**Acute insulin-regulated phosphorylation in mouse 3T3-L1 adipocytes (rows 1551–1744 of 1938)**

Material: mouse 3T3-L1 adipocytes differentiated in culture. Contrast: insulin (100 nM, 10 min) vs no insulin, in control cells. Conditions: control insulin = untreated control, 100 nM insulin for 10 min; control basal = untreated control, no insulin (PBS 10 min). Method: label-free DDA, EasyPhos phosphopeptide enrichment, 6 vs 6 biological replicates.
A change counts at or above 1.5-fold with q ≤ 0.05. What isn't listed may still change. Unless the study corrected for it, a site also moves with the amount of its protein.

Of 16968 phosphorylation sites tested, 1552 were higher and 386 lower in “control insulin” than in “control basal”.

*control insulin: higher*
Gene	Residue	Accession	Factor
Nup35	T48	Q8R4R6	2.4-fold
Mylk	S1798	Q6PDN3	2.4-fold
Mavs	S186	Q8VCF0	2.4-fold
Jpt1	S131	P97825	2.4-fold
Mplkip	S132	Q9D011	2.4-fold
Spen	S1267	Q62504	2.4-fold
Hexim1	S52	Q8R409	2.4-fold
Crtc2	T619	Q3U182	2.4-fold
Zfp395	S444	E9Q5N9	2.4-fold
Mff	S131	Q6PCP5	2.4-fold
Zfp395	T256	E9Q5N9	2.4-fold
Irs1	S887	P35569	2.4-fold
Zc3hc1	S394	Q80YV2	2.4-fold
Ncor2	Y1581	Q9WU42	2.4-fold
Irs2	S520	P81122	2.4-fold
Fhod1	S502	Q6P9Q4	2.4-fold
Ppp6r1	S745	Q7TSI3	2.4-fold
Ahnak	S4789	E9Q616	2.3-fold
Bcl9l	S1475	Q67FY2	2.3-fold
Map3k1	S518	P53349	2.3-fold
Lmo7	S982	E9PYF4	2.3-fold
Fchsd2	Y667	Q3USJ8	2.3-fold
Ssbp3	T360	Q9D032	2.3-fold
Stmn1	S38	P54227	2.3-fold
Golga4	S41	Q91VW5	2.3-fold
Tcf20	S31	Q9EPQ8	2.3-fold
Braf	S135	P28028	2.3-fold
Hnrnpm	S632	Q9D0E1	2.3-fold
Rere	S1258	Q80TZ9	2.3-fold
Rab3il1	S169	Q8VDV3	2.3-fold
Zmynd8	S553	A2A484	2.3-fold
Mideas	S988	E9Q2I4	2.3-fold
Rps6ka4	S682	Q9Z2B9	2.3-fold
Mef2a	S470	Q60929	2.3-fold
Mreg	S213	Q6NVG5	2.3-fold
Mitf	S414	Q08874	2.3-fold
Pdxdc1	T691	Q99K01	2.3-fold
Kmt2d	S2231	Q6PDK2	2.3-fold
MGI:1913624	S49	Q9D7E4	2.3-fold
Zc3h14	S390	Q8BJ05	2.3-fold
Afap1	S666	Q80YS6	2.3-fold
Arid1a	S1605	A2BH40	2.3-fold
Bicd2	S331	Q921C5	2.3-fold
Irs2	S604	P81122	2.3-fold
Sox5	S414	P35710	2.3-fold
Larp1	T765	Q6ZQ58	2.3-fold
Brwd1	S697	Q921C3	2.3-fold
Pdxdc1	S748	Q99K01	2.3-fold
Phldb2	S383	Q8K1N2	2.3-fold
Nup153	S615	E9Q3G8	2.3-fold
Ap3d1	S754	O54774	2.3-fold
Sh3pxd2a	S1047	O89032	2.3-fold
Dlc1	S510	Q9R0Z9	2.3-fold
Tnks1bp1	S1657	P58871	2.3-fold
Supt6h	S91	Q62383	2.3-fold
Psmc3	S12	O88685	2.3-fold
Crtc2	S434	Q3U182	2.3-fold
Trip10	S343	Q8CJ53	2.3-fold
Paat	S423	Q9D2Q3	2.3-fold
Thumpd1	S119	Q99J36	2.3-fold
Map2k1	T292	P31938	2.3-fold
Prkag2	S196	Q91WG5	2.3-fold
Wiz	S1045	O88286	2.3-fold
Unk	S385	Q8BL48	2.3-fold
Specc1	S847	Q5SXY1	2.2-fold
Zzef1	S1464	Q5SSH7	2.2-fold
Larp4b	S500	Q6A0A2	2.2-fold
Ccdc88a	S1588	Q5SNZ0	2.2-fold
Carhsp1	S53	Q9CR86	2.2-fold
Nbea	S2405	Q9EPN1	2.2-fold
Ncor2	S1579	Q9WU42	2.2-fold
Ulk1	S757	O70405	2.2-fold
Jade1	S735	Q6ZPI0	2.2-fold
Tpr	T2135	F6ZDS4	2.2-fold
Psma1	S247	Q9R1P4	2.2-fold
Haus7	S169	Q8BKT8	2.2-fold
Kmt2d	S2299	Q6PDK2	2.2-fold
Synm	S599	Q70IV5	2.2-fold
Tead3	S148	P70210	2.2-fold
Kank1	S325	E9Q238	2.2-fold
Dennd4c	S1321	A6H8H2	2.2-fold
Huwe1	S3922 and/or T3927	Q7TMY8	2.2-fold
Lrrfip1	S302	Q3UZ39	2.2-fold
Usp24	S2558	B1AY13	2.2-fold
Stard13	T579	Q923Q2	2.2-fold
Bdp1	S1870	Q571C7	2.2-fold
Mtus1	S751	Q5HZI1	2.2-fold
Dmtn	S87	Q9WV69	2.2-fold
Rps6ka4	T687	Q9Z2B9	2.2-fold
Cic	S643	Q924A2	2.2-fold
Add1	T614	Q9QYC0	2.2-fold
Ahnak	T5567	E9Q616	2.2-fold
Phf2	S651	Q9WTU0	2.2-fold
Ahnak	S257	E9Q616	2.2-fold
Mdm2	S183	P23804	2.2-fold
Cast	S219	P51125	2.2-fold
Limd1	S235	Q9QXD8	2.2-fold
Mprip	S617	P97434	2.2-fold
Raver1	S576	Q9CW46	2.2-fold
Setd2	S753	E9Q5F9	2.2-fold
Snx17	S325	Q8BVL3	2.2-fold
Slc30a6	S382	Q8BJM5	2.1-fold
Tns2	S835	Q8CGB6	2.1-fold
Spen	S1283	Q62504	2.1-fold
Dop1b	S1167	Q3UHQ6	2.1-fold
Stx7	S129	O70439	2.1-fold
Wac	S265	Q924H7	2.1-fold
Rptor	S863	Q8K4Q0	2.1-fold
Arhgef7	S673	Q9ES28	2.1-fold
Arhgef11	S326	Q68FM7	2.1-fold
Irs1	T448	P35569	2.1-fold
Usp24	Y50	B1AY13	2.1-fold
Phactr4	S174	Q501J7	2.1-fold
Zc3hc1	S343	Q80YV2	2.1-fold
Fam8a1	S45	Q3URQ4	2.1-fold
Bcas3	S871	Q8CCN5	2.1-fold
Med24	S860	Q99K74	2.1-fold
Phc3	S840	Q8CHP6	2.1-fold
Mtss1	S636	Q8R1S4	2.1-fold
Irs2	S303	P81122	2.1-fold
Ldb3	S179	Q9JKS4	2.1-fold
Adam17	T735	Q9Z0F8	2.1-fold
Adnp	S708	Q9Z103	2.1-fold
Tmcc3	S15	Q8R310	2.1-fold
Tns1	S1547	E9Q0S6	2.1-fold
Znf318	Y726	Q99PP2	2.1-fold
Ythdf2	S39	Q91YT7	2.1-fold
Epb41l1	S540	Q9Z2H5	2.1-fold
Gbf1	S314	Q6DFZ1	2.1-fold
Sash1	S380	P59808	2-fold
Tbc1d5	S578	Q80XQ2	2-fold
Trim25	S404	Q61510	2-fold
Irs2	S573	P81122	2-fold
Tns1	S1126	E9Q0S6	2-fold
Samd4a	S168	Q8CBY1	2-fold
Nelfe	S115	P19426	2-fold
Gpsm1	T546	Q6IR34	2-fold
Rps11	S74 and/or T78	P62281	2-fold
Ankrd17	S2043	Q99NH0	2-fold
Pum2	S82	Q80U58	2-fold
Zbed3	S201	Q9D0L1	2-fold
Rxra	S22	P28700	2-fold
Caskin2	S471	Q8VHK1	2-fold
Erbin	S1125	Q80TH2	2-fold
Taf6	S532	Q62311	2-fold
Tut4	S176	B2RX14	2-fold
Pds5b	S1182	Q4VA53	2-fold
Rapgef6	S1249	Q5NCJ1	2-fold
Atg2b	S1571	Q80XK6	2-fold
Fnbp1	S358	Q80TY0	2-fold
Mid1ip1	S74	Q9CQ20	2-fold
Arhgef1	S905	Q61210	2-fold
Daxx	S515	O35613	2-fold
Pdap1	S178	Q3UHX2	2-fold
Acin1	S710	Q9JIX8	2-fold
Ahctf1	S528	Q8CJF7	2-fold
Atf2	S72	P16951	2-fold
Aup1	S290	P70295	2-fold
Dennd4a	S1152	E9Q8V6	2-fold
Znrf2	S75	Q71FD5	2-fold
Cic	S225	Q924A2	2-fold
Rgcc	T99	Q9DBX1	2-fold
Apbb1ip	S542	Q8R5A3	2-fold
Pi4k2a	S462	Q2TBE6	2-fold
Hirip3	S80	Q8BLH7	2-fold
Nr2c2	S219	P49117	2-fold
Slc20a2	S385	Q80UP8	2-fold
Frs2	S365	Q8C180	2-fold
Ice1	S676	E9Q286	2-fold
Zdhhc5	S693	Q8VDZ4	2-fold
Irs2	T524	P81122	2-fold
Sh3rf1	S745	Q69ZI1	2-fold
Wiz	S1029	O88286	1.9-fold
Anks1a	S903	P59672	1.9-fold
Ulk1	S622	O70405	1.9-fold
Larp1	T759	Q6ZQ58	1.9-fold
Snx9	S175	Q91VH2	1.9-fold
Ccser2	S226	Q3UHI0	1.9-fold
Tnks1bp1	S178	P58871	1.9-fold
Pkn2	S582	Q8BWW9	1.9-fold
Cnnm4	S661	Q69ZF7	1.9-fold
Ahdc1	Y1309	Q6PAL7	1.9-fold
Pdzd2	S2404	E9Q1M1	1.9-fold
Lgalsl	S25	Q8VED9	1.9-fold
Nfix	S280	P70257	1.9-fold
Mbd3	S85	Q9Z2D8	1.9-fold
Hps4	S482	Q99KG7	1.9-fold
Thrap3	S695	Q569Z6	1.9-fold
Srsf11	S235	E9Q6E5	1.9-fold
Irs2	S587	P81122	1.9-fold
Kmt2c	S1983	Q8BRH4	1.9-fold
Arhgef40	S1472	Q3UPH7	1.9-fold
Depdc5	S579	P61460	1.9-fold
Ints10	S231	Q8K2A7	1.9-fold